## Sus scrofa TNFAIP2, TNF alpha induced protein 2 [A0A5G2RNN3]

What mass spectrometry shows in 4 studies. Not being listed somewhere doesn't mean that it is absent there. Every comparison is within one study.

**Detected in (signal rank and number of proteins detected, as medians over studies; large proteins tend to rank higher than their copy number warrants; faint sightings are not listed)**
- pancreatic ductal organoids	no. 2100 of 8300 (1 study)
- lung	no. 2900 of 6100 (1 study)
- endometrium	no. 2700 of 5100 (1 study)
- lung	no. 2800 of 4600 (1 study)